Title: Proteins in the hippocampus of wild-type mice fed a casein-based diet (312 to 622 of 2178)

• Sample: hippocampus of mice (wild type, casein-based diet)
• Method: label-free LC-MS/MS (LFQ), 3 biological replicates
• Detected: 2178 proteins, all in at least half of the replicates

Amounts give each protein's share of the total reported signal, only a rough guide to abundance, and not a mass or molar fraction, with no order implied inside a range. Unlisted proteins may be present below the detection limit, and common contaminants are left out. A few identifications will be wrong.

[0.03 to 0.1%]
• Actr1b Beta-centractin
• Actr2 Actin-related protein 2
• Ahcyl1 S-adenosylhomocysteine hydrolase-like protein 1
• Ak1 Adenylate kinase isoenzyme 1
• Akr1a1 Aldo-keto reductase family 1 member A1
• Akr1b1 Aldo-keto reductase family 1 member B1
• Aldh2 Aldehyde dehydrogenase, mitochondrial
• Anxa6 Annexin A6
• Apoe Apolipoprotein E
• Arpc2 Actin-related protein 2/3 complex subunit 2
• Arpc3 Actin-related protein 2/3 complex subunit 3
• Atp2b4 Plasma membrane calcium-transporting ATPase 4
• Atp5f1d ATP synthase F(1) complex subunit delta, mitochondrial
• Atp5f1e ATP synthase F(1) complex subunit epsilon, mitochondrial
• Atp5if1 ATPase inhibitor, mitochondrial
• Atp5me ATP synthase F(0) complex subunit e, mitochondrial
• Atp5mf ATP synthase F(0) complex subunit f, mitochondrial
• Atp5pf ATP synthase peripheral stalk subunit F6, mitochondrial
• Atp6v1d V-type proton ATPase subunit D
• Baiap2 BAR/IMD domain-containing adapter protein 2
• Cadm3 Cell adhesion molecule 3
• Cand1 Cullin-associated NEDD8-dissociated protein 1
• Canx Calnexin
• Cap2 Adenylyl cyclase-associated protein 2
• Capza2 F-actin-capping protein subunit alpha-2
• Capzb F-actin-capping protein subunit beta
• Cct2 T-complex protein 1 subunit beta
• Cct3 T-complex protein 1 subunit gamma
• Cct4 T-complex protein 1 subunit delta
• Cct5 T-complex protein 1 subunit epsilon
• Cct8 T-complex protein 1 subunit theta
• Cd81 CD81 antigen
• Cdc42 Cell division control protein 42 homolog
• Cisd1 CDGSH iron-sulfur domain-containing protein 1
• Coro1c Coronin-1C
• Cplx1 Complexin-1
• Ctbp1 C-terminal-binding protein 1
• Ctnna2 Catenin alpha-2
• Ctnnb1 Catenin beta-1
• Cyrib CYFIP-related Rac1 interactor B
• Dbi Acyl-CoA-binding protein
• Dclk1 Serine/threonine-protein kinase DCLK1
• Dctn1 Dynactin subunit 1
• Dctn2 Dynactin subunit 2
• Ddah1 N(G),N(G)-dimethylarginine dimethylaminohydrolase 1
• Dlst Dihydrolipoyllysine-residue succinyltransferase component of 2-oxoglutarate dehydrogenase complex, mitochondrial
• Dmxl2 DmX-like protein 2
• Dnajc6 Auxilin
• Dnm1l Dynamin-1-like protein
• Dpysl4 Dihydropyrimidinase-related protein 4
• Dstn Destrin
• Dynll2 Dynein light chain 2, cytoplasmic
• Eef1g Elongation factor 1-gamma
• Efhd2 EF-hand domain-containing protein D2
• Eif4a2 Eukaryotic initiation factor 4A-II
• Eif4h Eukaryotic translation initiation factor 4H
• Eif5a/Eif5a2 Eukaryotic translation initiation factor 5A-1
• Epb41l1 Band 4.1-like protein 1
• Epb41l2 Band 4.1-like protein 2
• Etfa Electron transfer flavoprotein subunit alpha, mitochondrial
• Fabp3 Fatty acid-binding protein, heart
• Fabp5 Fatty acid-binding protein 5
• Fasn Fatty acid synthase
• Gdi2 Rab GDP dissociation inhibitor beta
• Glo1 Lactoylglutathione lyase
• Gnai1 Guanine nucleotide-binding protein G(i) subunit alpha-1
• Gnai2 Guanine nucleotide-binding protein G(i) subunit alpha-2
• Gprin1 G protein-regulated inducer of neurite outgrowth 1
• Gria2 Glutamate receptor 2
• H1-0 Histone H1.0
• Hint1 Adenosine 5'-monophosphoramidase HINT1
• Hmgb1 High mobility group protein B1
• Hnrnpa1 Heterogeneous nuclear ribonucleoprotein A1
• Hnrnpd Heterogeneous nuclear ribonucleoprotein D0
• Hnrnph2 Heterogeneous nuclear ribonucleoprotein H2
• Hnrnpl Heterogeneous nuclear ribonucleoprotein L
• Homer1 Homer protein homolog 1
• Hsp90b1 Endoplasmin
• Hspa4l Heat shock 70 kDa protein 4L
• Hsph1 Heat shock protein 105 kDa
• Icam5 Intercellular adhesion molecule 5
• Idh2 Isocitrate dehydrogenase [NADP], mitochondrial
• Igsf8 Immunoglobulin superfamily member 8
• Lasp1 LIM and SH3 domain protein 1
• Lin7a Protein lin-7 homolog A
• Lmna Prelamin-A/C
• Mag Myelin-associated glycoprotein
• Map2k1 Dual specificity mitogen-activated protein kinase kinase 1
• Matr3 Matrin-3
• Mobp Myelin-associated oligodendrocyte basic protein
• Napa Alpha-soluble NSF attachment protein
• Ncan Neurocan core protein
• Nckap1 Nck-associated protein 1
• Ndufa10 NADH dehydrogenase [ubiquinone] 1 alpha subcomplex subunit 10, mitochondrial
• Ndufa12 NADH dehydrogenase [ubiquinone] 1 alpha subcomplex subunit 12
• Ndufa8 NADH dehydrogenase [ubiquinone] 1 alpha subcomplex subunit 8
• Ndufa9 NADH dehydrogenase [ubiquinone] 1 alpha subcomplex subunit 9, mitochondrial
• Ndufb10 NADH dehydrogenase [ubiquinone] 1 beta subcomplex subunit 10
• Ndufs2 NADH dehydrogenase [ubiquinone] iron-sulfur protein 2, mitochondrial
• Ndufs3 NADH dehydrogenase [ubiquinone] iron-sulfur protein 3, mitochondrial
• Ndufs6 NADH dehydrogenase [ubiquinone] iron-sulfur protein 6, mitochondrial
• Ndufv2 NADH dehydrogenase [ubiquinone] flavoprotein 2, mitochondrial
• Nebl LIM zinc-binding domain-containing Nebulette
• Nefh Neurofilament heavy polypeptide
• Negr1 Neuronal growth regulator 1
• Nipsnap1 Protein NipSnap homolog 1
• Opa1 Dynamin-like GTPase OPA1, mitochondrial
• Otub1 Ubiquitin thioesterase OTUB1
• Oxr1 Oxidation resistance protein 1
• Pabpc1 Polyadenylate-binding protein 1
• Pak1 Serine/threonine-protein kinase PAK 1
• Palm Paralemmin-1
• Pc Pyruvate carboxylase, mitochondrial
• Pcbp1 Poly(rC)-binding protein 1
• Pclo Protein piccolo
• Pcmt1 Protein-L-isoaspartate(D-aspartate) O-methyltransferase
• Pdxk Pyridoxal kinase
• Pfkl ATP-dependent 6-phosphofructokinase, liver type
• Pfn1 Profilin-1
• Phb1 Prohibitin 1
• Phf24 PHD finger protein 24
• Phgdh D-3-phosphoglycerate dehydrogenase
• Phyhip Phytanoyl-CoA hydroxylase-interacting protein
• Phyhipl Phytanoyl-CoA hydroxylase-interacting protein-like
• Ppp1ca Serine/threonine-protein phosphatase PP1-alpha catalytic subunit
• Prdx3 Thioredoxin-dependent peroxide reductase, mitochondrial
• Prkar2b cAMP-dependent protein kinase type II-beta regulatory subunit
• Prkcb Protein kinase C beta type
• Psap Prosaposin
• Psma1 Proteasome subunit alpha type-1
• Ptprz1 Receptor-type tyrosine-protein phosphatase zeta
• Purb Transcriptional regulator protein Pur-beta
• Pvalb Parvalbumin alpha
• Qdpr Dihydropteridine reductase
• Rab10 Ras-related protein Rab-10
• Rab11b/Rab11a Ras-related protein Rab-11B
• Rab14 Ras-related protein Rab-14
• Rab2a Ras-related protein Rab-2A
• Rab6b Ras-related protein Rab-6B
• Rab7a Ras-related protein Rab-7a
• Ran GTP-binding nuclear protein Ran
• Rap1b Ras-related protein Rap-1b
• Rhoa/Rhoc Transforming protein RhoA
• Rps3a Small ribosomal subunit protein eS1
• Rtn4 Reticulon-4
• Scrn1 Secernin-1
• Septin6 Septin-6
• Septin8 Septin-8
• Sfpq Splicing factor, proline- and glutamine-rich
• Sfxn5 Sideroflexin-5
• Sh3glb2 Endophilin-B2
• Slc25a11 Mitochondrial 2-oxoglutarate/malate carrier protein
• Slc8a2 Sodium/calcium exchanger 2
• Srcin1 SRC kinase signaling inhibitor 1
• Suclg1 Succinate--CoA ligase [ADP/GDP-forming] subunit alpha, mitochondrial
• Sv2b Synaptic vesicle glycoprotein 2B
• Syngr3 Synaptogyrin-3
• Taldo1 Transaldolase
• Tceal5 Transcription elongation factor A protein-like 5
• Tmod2 Tropomodulin-2
• Tomm70 Mitochondrial import receptor subunit TOM70
• Txn Thioredoxin
• Ube2n Ubiquitin-conjugating enzyme E2 N
• Uqcrb Cytochrome b-c1 complex subunit 7
• Uqcrq Cytochrome b-c1 complex subunit 8
• Usp5 Ubiquitin carboxyl-terminal hydrolase 5
• Vapa Vesicle-associated membrane protein-associated protein A
• Vim Vimentin
• Wdr7 WD repeat-containing protein 7

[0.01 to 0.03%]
• Aars1 Alanine--tRNA ligase, cytoplasmic
• Acly ATP-citrate synthase
• Akap5 A-kinase anchor protein 5
• Aldh1l1 Cytosolic 10-formyltetrahydrofolate dehydrogenase
• Aldh6a1 Methylmalonate-semialdehyde/malonate-semialdehyde dehydrogenase [acylating], mitochondrial
• Anp32a Acidic leucine-rich nuclear phosphoprotein 32 family member A
• Anxa5 Annexin A5
• Arhgap26 Rho GTPase-activating protein 26
• Arpc4 Actin-related protein 2/3 complex subunit 4
• Arpc5l Actin-related protein 2/3 complex subunit 5-like protein
• Asrgl1 Isoaspartyl peptidase/L-asparaginase
• Atp5mg ATP synthase F(0) complex subunit g, mitochondrial
• Bcas1 Breast carcinoma-amplified sequence 1 homolog
• Bdh1 D-beta-hydroxybutyrate dehydrogenase, mitochondrial
• Bpnt1 3'(2'),5'-bisphosphate nucleotidase 1
• Bsg Basigin
• Cacna2d1 Voltage-dependent calcium channel subunit alpha-2/delta-1
• Cadm1 Cell adhesion molecule 1
• Camk2g Calcium/calmodulin-dependent protein kinase type II subunit gamma
• Cbr1 Carbonyl reductase [NADPH] 1
• Cct6a T-complex protein 1 subunit zeta
• Cct7 T-complex protein 1 subunit eta
• Cfl2 Cofilin-2
• Chchd3 MICOS complex subunit Mic19
• Ckm Creatine kinase M-type
• Cmpk1 UMP-CMP kinase
• Cnrip1 CB1 cannabinoid receptor-interacting protein 1
• Coro1b Coronin-1B
• Cotl1 Coactosin-like protein
• Cox6a1 Cytochrome c oxidase subunit 6A1, mitochondrial
• Cox7a2 Cytochrome c oxidase subunit 7A2, mitochondrial
• Cyb5b Cytochrome b5 type B
• Dbnl Drebrin-like protein
• Ddx5 Probable ATP-dependent RNA helicase DDX5
• Dlg1 Disks large homolog 1
• Dnaja2 DnaJ homolog subfamily A member 2
• Dnm3 Dynamin-3
• Dpp6 A-type potassium channel modulatory protein DPP6
• Echs1 Enoyl-CoA hydratase, mitochondrial
• Ehd3 EH domain-containing protein 3
• Epn1 Epsin-1
• Gmfb Glia maturation factor beta
• Gnaz Guanine nucleotide-binding protein G(z) subunit alpha
• Gnb5 Guanine nucleotide-binding protein subunit beta-5
• Gpd1 Glycerol-3-phosphate dehydrogenase [NAD(+)], cytoplasmic
• Gpd1l Glycerol-3-phosphate dehydrogenase 1-like protein
• Gstm5 Glutathione S-transferase Mu 5
• H1-4 Histone H1.4
• Hadha Trifunctional enzyme subunit alpha, mitochondrial
• Hagh Hydroxyacylglutathione hydrolase, mitochondrial
• Hapln1 Hyaluronan and proteoglycan link protein 1
• Hebp1 Heme-binding protein 1
• Hnrnpc Heterogeneous nuclear ribonucleoproteins C1/C2
• Hnrnpm Heterogeneous nuclear ribonucleoprotein M
• Hras GTPase HRas
• Idh1 Isocitrate dehydrogenase [NADP] cytoplasmic
• Impa1 Inositol monophosphatase 1
• Iqsec1 IQ motif and SEC7 domain-containing protein 1
• Kat6b Histone acetyltransferase KAT6B
• Kcnab2 Voltage-gated potassium channel subunit beta-2
• Kif5c Kinesin heavy chain isoform 5C
• Kpnb1 Importin subunit beta-1
• Letm1 Mitochondrial proton/calcium exchanger protein
• Lgi1 Leucine-rich glioma-inactivated protein 1
• Ly6h Lymphocyte antigen 6H
• Map4 Microtubule-associated protein 4
• Mapre3 Microtubule-associated protein RP/EB family member 3
• Mpp2 MAGUK p55 subfamily member 2
• Mtatp8 ATP synthase F(0) complex subunit 8
• Mtch2 Mitochondrial carrier homolog 2
• Mtpn Myotrophin
• Myh9 Myosin-9
• Myl6 Myosin light polypeptide 6
• Ncald Neurocalcin-delta
• Ncl Nucleolin
• Ndufa2 NADH dehydrogenase [ubiquinone] 1 alpha subcomplex subunit 2
• Ndufa7 NADH dehydrogenase [ubiquinone] 1 alpha subcomplex subunit 7
• Ndufb4 NADH dehydrogenase [ubiquinone] 1 beta subcomplex subunit 4
• Ndufs8 NADH dehydrogenase [ubiquinone] iron-sulfur protein 8, mitochondrial
• Nherf1 Na(+)/H(+) exchange regulatory cofactor NHE-RF1
• Npm1 Nucleophosmin
• Omg Oligodendrocyte-myelin glycoprotein
• Pafah1b2 Platelet-activating factor acetylhydrolase IB subunit alpha2
• Pdhx Pyruvate dehydrogenase protein X component, mitochondrial
• Pdxp Chronophin
• Pea15 Astrocytic phosphoprotein PEA-15
• Pgm1 Phosphoglucomutase-1
• Pgm2l1 Glucose 1,6-bisphosphate synthase
• Pgrmc1 Membrane-associated progesterone receptor component 1
• Pip5k1c Phosphatidylinositol 4-phosphate 5-kinase type-1 gamma
• Pitpna Phosphatidylinositol transfer protein alpha isoform
• Ppa1 Inorganic pyrophosphatase
• Ppfia3 Liprin-alpha-3
• Ppid Peptidyl-prolyl cis-trans isomerase D
• Ppp1r9b Neurabin-2
• Ppp2r2a Serine/threonine-protein phosphatase 2A 55 kDa regulatory subunit B alpha isoform
• Ppp3cb Serine/threonine-protein phosphatase 2B catalytic subunit beta isoform
• Prkaca cAMP-dependent protein kinase catalytic subunit alpha
• Prkce Protein kinase C epsilon type
• Prune1 Exopolyphosphatase PRUNE1
• Psat1 Phosphoserine aminotransferase
• Psma6 Proteasome subunit alpha type-6
• Ptges3 Prostaglandin E synthase 3
• Rab3c Ras-related protein Rab-3C
• Rack1 Small ribosomal subunit protein RACK1
• Rala Ras-related protein Ral-A
• Rhob Rho-related GTP-binding protein RhoB
• Rhog Rho-related GTP-binding protein RhoG
• Rock2 Rho-associated protein kinase 2
• Rpl13 Large ribosomal subunit protein eL13
• Rpl23a Large ribosomal subunit protein uL23
• Rpl3 Large ribosomal subunit protein uL3
• Rpl4 Large ribosomal subunit protein uL4
• Rpl6 Large ribosomal subunit protein eL6
• Rpl7 Large ribosomal subunit protein uL30
• Rpl8 Large ribosomal subunit protein uL2
• Rplp2 Large ribosomal subunit protein P2
• Rps18 Small ribosomal subunit protein uS13
• Rps8 Small ribosomal subunit protein eS8
• Rpsa Small ribosomal subunit protein uS2
• Rufy3 Protein RUFY3
• Scamp1 Secretory carrier-associated membrane protein 1
• Sh3bgrl3 SH3 domain-binding glutamic acid-rich-like protein 3
• Skp1 S-phase kinase-associated protein 1
• Slc2a3 Solute carrier family 2, facilitated glucose transporter member 3
• Slc6a1 Sodium- and chloride-dependent GABA transporter 1
• Slc6a11 Sodium- and chloride-dependent GABA transporter 3
• Srr Serine racemase
• Srsf3 Serine/arginine-rich splicing factor 3
• St13 Hsc70-interacting protein
• Syngr1 Synaptogyrin-1
• Synpo Synaptopodin
• Tceal3 Transcription elongation factor A protein-like 3
• Tcp1 T-complex protein 1 subunit alpha
• Timm9 Mitochondrial import inner membrane translocase subunit Tim9
• Tpm1 Tropomyosin alpha-1 chain
• Tpt1 Translationally-controlled tumor protein
• Tubb2b Tubulin beta-2B chain
• Ube2l3 Ubiquitin-conjugating enzyme E2 L3
• Ube2v1 Ubiquitin-conjugating enzyme E2 variant 1
• Vps35 Vacuolar protein sorting-associated protein 35
• Wasf1 Actin-binding protein WASF1